Tumour cells compared with stroma in human primary small-intestinal neuroendocrine tumours

Tumour cell nests and the surrounding stroma were laser-microdissected separately from the same primary small-intestinal neuroendocrine tumours, and their proteins were counted by mass spectrometry. The comparison sets the hormone-secreting tumour cells against the connective tissue, vessels and muscle that surround them.

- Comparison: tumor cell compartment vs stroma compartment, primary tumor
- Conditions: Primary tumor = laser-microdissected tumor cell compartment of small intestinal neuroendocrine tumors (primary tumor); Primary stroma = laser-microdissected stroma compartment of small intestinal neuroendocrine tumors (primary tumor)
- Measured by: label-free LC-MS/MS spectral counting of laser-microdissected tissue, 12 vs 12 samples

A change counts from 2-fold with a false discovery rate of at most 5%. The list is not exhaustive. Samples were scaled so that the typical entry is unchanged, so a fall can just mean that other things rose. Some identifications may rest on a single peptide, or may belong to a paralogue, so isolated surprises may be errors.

Of 5575 proteins compared, 115 were higher and 142 lower in “Primary tumor” than in “Primary stroma”.

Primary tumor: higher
gene	protein_name	fold	consistent_replicates
CADPS	Calcium-dependent secretion activator 1	15-fold	12/12
IMMT	MICOS complex subunit MIC60	14-fold	12/12
PRKDC	DNA-dependent protein kinase catalytic subunit	13-fold	12/12
H2AC4/H2AC25/H2AC6	Histone H2A type 1-B/E	13-fold	12/12
SHTN1	Shootin-1	10-fold	12/12
H1-4	Histone H1.4	10-fold	10/12
SDHA	Succinate dehydrogenase [ubiquinone] flavoprotein subunit, mitochondrial	9.7-fold	12/12
VWA5B2	von Willebrand factor A domain-containing protein 5B2	9.2-fold	12/12
MAP1B	Microtubule-associated protein 1B	9.2-fold	12/12
STXBP1	Syntaxin-binding protein 1	9-fold	12/12
ATP6V1B2	V-type proton ATPase subunit B, brain isoform	8.9-fold	12/12
PPL	Periplakin	8.9-fold	12/12
SNRNP200	U5 small nuclear ribonucleoprotein 200 kDa helicase	8.8-fold	12/12
VIL1	Villin-1	8.5-fold	12/12
DDX39B	Spliceosome RNA helicase DDX39B	8.5-fold	12/12
H3-3A	Histone H3.3	8.4-fold	12/12
CPE	Carboxypeptidase E	8.2-fold	12/12
RBM14	RNA-binding protein 14	8.2-fold	12/12
PCSK2	Neuroendocrine convertase 2	8.1-fold	12/12
RTCB	RNA-splicing ligase RtcB homolog	7.8-fold	12/12
MYH14	Myosin-14	7.7-fold	12/12
SF3B1	Splicing factor 3B subunit 1	7.4-fold	12/12
LMNB1	Lamin-B1	7.3-fold	12/12
KTN1	Kinectin	7.2-fold	12/12
MACROH2A2	Core histone macro-H2A.2	7.1-fold	12/12
FUBP1	Far upstream element-binding protein 1	6.9-fold	12/12
NUMA1	Nuclear mitotic apparatus protein 1	6.9-fold	12/12
DSP	Desmoplakin	6.6-fold	12/12
DPP7	Dipeptidyl peptidase 2	6.4-fold	12/12
EPRS1	Bifunctional glutamate/proline--tRNA ligase	6.4-fold	12/12
NSF	Vesicle-fusing ATPase	6.4-fold	12/12
KIF13B	Kinesin-like protein KIF13B	6.3-fold	11/12
FLNB	Filamin-B	6.3-fold	12/12
EPS8L3	Epidermal growth factor receptor kinase substrate 8-like protein 3	6.2-fold	11/12
HSPA4	Heat shock 70 kDa protein 4	6.2-fold	12/12
MATR3	Matrin-3	6.1-fold	12/12
HMGB1	High mobility group protein B1	6.1-fold	12/12
VARS1	Valine--tRNA ligase	6-fold	12/12
NPM1	Nucleophosmin	5.6-fold	12/12
EPCAM	Epithelial cell adhesion molecule	5.6-fold	12/12
NIPSNAP1	Protein NipSnap homolog 1	5.4-fold	12/12
GAA	Lysosomal alpha-glucosidase	5.3-fold	12/12
OXCT1	Succinyl-CoA:3-ketoacid coenzyme A transferase 1, mitochondrial	5.3-fold	12/12
HNRNPM	Heterogeneous nuclear ribonucleoprotein M	5.2-fold	12/12
PAM	Peptidyl-glycine alpha-amidating monooxygenase	5.1-fold	12/12
EIF4B	Eukaryotic translation initiation factor 4B	5.1-fold	12/12
CCT3	T-complex protein 1 subunit gamma	5.1-fold	12/12
HDGF	Hepatoma-derived growth factor	5-fold	12/12
CRMP1	Dihydropyrimidinase-related protein 1	4.9-fold	12/12
ILF3	Interleukin enhancer-binding factor 3	4.8-fold	12/12
PGRMC2	Membrane-associated progesterone receptor component 2	4.8-fold	12/12
RRBP1	Ribosome-binding protein 1	4.4-fold	12/12
BASP1	Brain acid soluble protein 1	4.1-fold	11/12
AHCY	Adenosylhomocysteinase	4.1-fold	12/12
PARP1	Poly [ADP-ribose] polymerase 1	4-fold	12/12
ATP1A1	Sodium/potassium-transporting ATPase subunit alpha-1	4-fold	12/12
EEF1G	Elongation factor 1-gamma	3.9-fold	12/12
KRT18	Keratin, type I cytoskeletal 18	3.9-fold	12/12
MECP2	Methyl-CpG-binding protein 2	3.7-fold	12/12
HNRNPL	Heterogeneous nuclear ribonucleoprotein L	3.6-fold	12/12
MARCKS	Myristoylated alanine-rich C-kinase substrate	3.6-fold	12/12
SCGN	Secretagogin	3.5-fold	12/12
GSR	Glutathione reductase, mitochondrial	3.4-fold	12/12
ATP6V1A	V-type proton ATPase catalytic subunit A	3.4-fold	12/12
GNAO1	Guanine nucleotide-binding protein G(o) subunit alpha	3.2-fold	12/12
SCG2	Secretogranin-2	3.2-fold	12/12
SRSF1	Serine/arginine-rich splicing factor 1	3.1-fold	12/12
KRT8	Keratin, type II cytoskeletal 8	3.1-fold	12/12
DCTN1	Dynactin subunit 1	3.1-fold	12/12
SCRN1	Secernin-1	3.1-fold	12/12
HNRNPK	Heterogeneous nuclear ribonucleoprotein K	3.1-fold	12/12
CAST	Calpastatin	3.1-fold	12/12
DYNC1H1	Cytoplasmic dynein 1 heavy chain 1	3-fold	12/12
ALDH9A1	4-trimethylaminobutyraldehyde dehydrogenase	2.9-fold	12/12
DHX9	ATP-dependent RNA helicase A	2.9-fold	12/12
GANAB	Neutral alpha-glucosidase AB	2.9-fold	12/12
SPTAN1	Spectrin alpha chain, non-erythrocytic 1	2.8-fold	12/12
NDUFS1	NADH-ubiquinone oxidoreductase 75 kDa subunit, mitochondrial	2.8-fold	12/12
H1-10	Histone H1.10	2.8-fold	12/12
PTBP1	Polypyrimidine tract-binding protein 1	2.8-fold	12/12
CKAP4	Cytoskeleton-associated protein 4	2.7-fold	11/12
TRIM28	Transcription intermediary factor 1-beta	2.7-fold	12/12
PYGB	Glycogen phosphorylase, brain form	2.7-fold	12/12
RTN1	Reticulon-1	2.7-fold	12/12
XRCC5	X-ray repair cross-complementing protein 5	2.6-fold	12/12
PSMA1	Proteasome subunit alpha type-1	2.6-fold	12/12
UQCRC1	Cytochrome b-c1 complex subunit 1, mitochondrial	2.6-fold	12/12
HNRNPU	Heterogeneous nuclear ribonucleoprotein U	2.6-fold	12/12
PCSK1	Neuroendocrine convertase 1	2.5-fold	11/12
NONO	Non-POU domain-containing octamer-binding protein	2.5-fold	12/12
PPP2R1A	Serine/threonine-protein phosphatase 2A 65 kDa regulatory subunit A alpha isoform	2.5-fold	12/12
EZR	Ezrin	2.5-fold	11/12
PTGR1	Prostaglandin reductase 1	2.5-fold	12/12
STIP1	Stress-induced-phosphoprotein 1	2.4-fold	11/12
HNRNPR	Heterogeneous nuclear ribonucleoprotein R	2.4-fold	12/12
TUFM	Elongation factor Tu, mitochondrial	2.4-fold	12/12
LGALS3BP	Galectin-3-binding protein	2.3-fold	12/12
CLTC	Clathrin heavy chain 1	2.2-fold	12/12
CCT4	T-complex protein 1 subunit delta	2.2-fold	12/12
HNRNPA3	Heterogeneous nuclear ribonucleoprotein A3	2.2-fold	12/12
HNRNPH1	Heterogeneous nuclear ribonucleoprotein H	2.2-fold	11/12
ILF2	Interleukin enhancer-binding factor 2	2.1-fold	12/12
HNRNPD	Heterogeneous nuclear ribonucleoprotein D0	2.1-fold	12/12
GDI1	Rab GDP dissociation inhibitor alpha	2.1-fold	12/12
HSP90AB1	Heat shock protein HSP 90-beta	2.1-fold	12/12
TKT	Transketolase	2.1-fold	12/12
TUBA4A	Tubulin alpha-4A chain	2-fold	12/12
SERPINB1	Leukocyte elastase inhibitor	2-fold	11/12

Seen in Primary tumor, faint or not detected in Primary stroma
gene_name	description	replicates_detected
CCAR2	Cell cycle and apoptosis regulator protein 2	12/12
FAM169A	Soluble lamin-associated protein of 75 kDa	12/12
PRPF8	Pre-mRNA-processing-splicing factor 8	12/12
NOP56	Nucleolar protein 56	12/12
APEX1	DNA repair nuclease/redox regulator APEX1	12/12
PTPRN	Receptor-type tyrosine-protein phosphatase-like N	12/12
GLG1	Golgi apparatus protein 1	12/12

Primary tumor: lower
gene	protein_name	fold	consistent_replicates
MYH11	Myosin-11	340-fold	12/12
FLNA	Filamin-A	100-fold	12/12
FBN1	Fibrillin-1	98-fold	12/12
FLNC	Filamin-C	89-fold	12/12
HSPG2	Basement membrane-specific heparan sulfate proteoglycan core protein	85-fold	12/12
DES	Desmin	72-fold	12/12
TNC	Tenascin	55-fold	12/12
ACTA2/ACTG2/ACTC1	Actin, aortic smooth muscle	51-fold	12/12
COL4A2	Collagen alpha-2(IV) chain	50-fold	12/12
LAMB2	Laminin subunit beta-2	45-fold	12/12
TNS1	Tensin-1	44-fold	12/12
TGFBI	Transforming growth factor-beta-induced protein ig-h3	43-fold	12/12
LAMC1	Laminin subunit gamma-1	40-fold	12/12
LAMA5	Laminin subunit alpha-5	36-fold	12/12
COL6A1	Collagen alpha-1(VI) chain	36-fold	12/12
AHNAK	Neuroblast differentiation-associated protein AHNAK	34-fold	12/12
EMILIN1	EMILIN-1	34-fold	12/12
COL6A3	Collagen alpha-3(VI) chain	34-fold	12/12
FN1	Fibronectin	34-fold	12/12
BGN	Biglycan	33-fold	12/12
MYL9	Myosin regulatory light polypeptide 9	32-fold	12/12
COL6A2	Collagen alpha-2(VI) chain	32-fold	12/12
TPM1	Tropomyosin alpha-1 chain	31-fold	12/12
AOC3	Amine oxidase [copper-containing] 3	30-fold	12/12
TAGLN	Transgelin	29-fold	12/12
COL5A1	Collagen alpha-1(V) chain	27-fold	12/12
ADH1B/ADH1A	All-trans-retinol dehydrogenase [NAD(+)] ADH1B	23-fold	12/12
CAVIN1	Caveolae-associated protein 1	22-fold	12/12
COL4A1	Collagen alpha-1(IV) chain	22-fold	12/12
COL14A1	Collagen alpha-1(XIV) chain	22-fold	12/12
NID1	Nidogen-1	22-fold	12/12
SORBS1	Sorbin and SH3 domain-containing protein 1	21-fold	12/12
TPM2	Tropomyosin beta chain	21-fold	12/12
C3	Complement C3	20-fold	12/12
ASPN	Asporin	19-fold	12/12
PRELP	Prolargin	19-fold	12/12
MSN	Moesin	18-fold	12/12
PDLIM7	PDZ and LIM domain protein 7	18-fold	12/12
ANXA2	Annexin A2	16-fold	12/12
DCN	Decorin	15-fold	12/12
ITGB1	Integrin beta-1	15-fold	12/12
CAVIN3	Caveolae-associated protein 3	14-fold	12/12
VCL	Vinculin	14-fold	12/12
COL3A1	Collagen alpha-1(III) chain	14-fold	12/12
VIM	Vimentin	14-fold	12/12
OGN	Mimecan	14-fold	12/12
COL1A2	Collagen alpha-2(I) chain	13-fold	12/12
LGALS1	Galectin-1	13-fold	12/12
COL5A2	Collagen alpha-2(V) chain	12-fold	12/12
AMBP	Protein AMBP	12-fold	12/12
COL15A1	Collagen alpha-1(XV) chain	11-fold	12/12
COL1A1	Collagen alpha-1(I) chain	11-fold	12/12
TLN1	Talin-1	11-fold	12/12
PDLIM3	PDZ and LIM domain protein 3	10-fold	12/12
CORO1C	Coronin-1C	9.8-fold	12/12
GSN	Gelsolin	9.7-fold	12/12
LAMA4	Laminin subunit alpha-4	9.6-fold	12/12
DPYSL3	Dihydropyrimidinase-related protein 3	9.5-fold	12/12
DPT	Dermatopontin	9.3-fold	12/12
SNTB2	Beta-2-syntrophin	9.3-fold	12/12
LMOD1	Leiomodin-1	9.1-fold	12/12
LUM	Lumican	9.1-fold	12/12
ANXA1	Annexin A1	8.8-fold	12/12
LPP	Lipoma-preferred partner	8.7-fold	12/12
VCAN	Versican core protein	8.5-fold	12/12
ALDH1B1	Aldehyde dehydrogenase X, mitochondrial	8.1-fold	12/12
MCAM	Cell surface glycoprotein MUC18	8-fold	12/12
ACTN1	Alpha-actinin-1	7.8-fold	12/12
COL5A3	Collagen alpha-3(V) chain	7.5-fold	12/12
COL10A1	Collagen alpha-1(X) chain	7.4-fold	12/12
SOD3	Extracellular superoxide dismutase [Cu-Zn]	7.3-fold	12/12
FGB	Fibrinogen beta chain	7.3-fold	12/12
COL18A1	Collagen alpha-1(XVIII) chain	7.2-fold	12/12
NID2	Nidogen-2	7.1-fold	12/12
A2M	Alpha-2-macroglobulin	7-fold	11/12
APCS	Serum amyloid P-component	7-fold	12/12
HBD	Hemoglobin subunit delta	6.9-fold	12/12
CALD1	Caldesmon	6.3-fold	12/12
IGHA1	Immunoglobulin heavy constant alpha 1	6.1-fold	12/12
MYO1C	Unconventional myosin-Ic	6-fold	12/12
IGHG1	Immunoglobulin heavy constant gamma 1	6-fold	12/12
TPSB2/TPSAB1	Tryptase beta-2	5.8-fold	12/12
CLU	Clusterin	5.8-fold	12/12
HSPB1	Heat shock protein beta-1	5.7-fold	12/12
HPX	Hemopexin	5.6-fold	12/12
IGHG2	Immunoglobulin heavy constant gamma 2	4.9-fold	12/12
FHL1	Four and a half LIM domains protein 1	4.8-fold	12/12
FGA	Fibrinogen alpha chain	4.7-fold	12/12
ACTN4	Alpha-actinin-4	4.3-fold	12/12
CSRP1	Cysteine and glycine-rich protein 1	4.3-fold	12/12
CTDSPL2	CTD small phosphatase-like protein 2	4.1-fold	12/12
IGKC	Immunoglobulin kappa constant	4.1-fold	12/12
TF	Serotransferrin	3.7-fold	12/12
HBB	Hemoglobin subunit beta	3.6-fold	12/12
MYL6	Myosin light polypeptide 6	3.5-fold	12/12
PLEC	Plectin	3.3-fold	12/12
ANXA6	Annexin A6	3.3-fold	12/12
GSTP1	Glutathione S-transferase P	3.1-fold	12/12
TPM4	Tropomyosin alpha-4 chain	3.1-fold	12/12
MYL12B/MYL12A	Myosin regulatory light chain 12B	2.9-fold	12/12
MYH9	Myosin-9	2.9-fold	12/12
HBA1	Hemoglobin subunit alpha	2.7-fold	12/12
PFN1	Profilin-1	2.7-fold	12/12
SEPTIN2	Septin-2	2.6-fold	12/12
WDR1	WD repeat-containing protein 1	2.5-fold	12/12
PRDX6	Peroxiredoxin-6	2.4-fold	12/12
TPM3	Tropomyosin alpha-3 chain	2.4-fold	12/12
APOA1	Apolipoprotein A-I	2.4-fold	10/12
LDHB	L-lactate dehydrogenase B chain	2.3-fold	12/12
SEPTIN7	Septin-7	2.3-fold	12/12
TUBA1B/TUBA1A	Tubulin alpha-1B chain	2.2-fold	10/12
CYB5R3	NADH-cytochrome b5 reductase 3	2.1-fold	12/12
CKB	Creatine kinase B-type	2-fold	12/12

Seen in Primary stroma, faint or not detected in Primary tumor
gene	protein	replicates_detected
TNXB	Tenascin-X	12/12
TGM2	Protein-glutamine gamma-glutamyltransferase 2	12/12
CNN1	Calponin-1	12/12
SYNPO2	Synaptopodin-2	12/12
MYLK	Myosin light chain kinase, smooth muscle	12/12
COL12A1	Collagen alpha-1(XII) chain	12/12
SMTN	Smoothelin	12/12
PGM5	Phosphoglucomutase-like protein 5	12/12
PALLD	Palladin	12/12
EHD2	EH domain-containing protein 2	12/12
FBLN1	Fibulin-1	12/12
SYNM	Synemin	11/12
TGFB1I1	Transforming growth factor beta-1-induced transcript 1 protein	12/12
EFEMP1	EGF-containing fibulin-like extracellular matrix protein 1	12/12
FBLN5	Fibulin-5	11/12
ILK	Scaffold protein ILK	12/12
FGG	Fibrinogen gamma chain	11/12
SLMAP	Sarcolemmal membrane-associated protein	11/12
CAV1	Caveolin-1	12/12
ITGA7	Integrin alpha-7	11/12
MFAP4	Microfibril-associated glycoprotein 4	12/12
RRAS	Ras-related protein R-Ras	12/12
ITGA1	Integrin alpha-1	12/12
HSPB6	Heat shock protein beta-6	12/12
LTBP4	Latent-transforming growth factor beta-binding protein 4	11/12
CRYAB	Alpha-crystallin B chain	12/12
MFAP2	Microfibrillar-associated protein 2	12/12
ZYX	Zyxin	12/12
FERMT2	Fermitin family homolog 2	12/12

Proteins of dense-core secretory granule processing and release are higher in the tumour cells, including the convertases PCSK1 and PCSK2, carboxypeptidase E, CADPS, STXBP1 and PTPRN. Nuclear and splicing proteins are also higher there, reflecting the much greater cellularity of the tumour. The stroma side is dominated by matrix proteins and smooth-muscle proteins (MYH11, desmin, calponin-1, smoothelin), the latter probably reflecting invasion of the bowel muscle wall.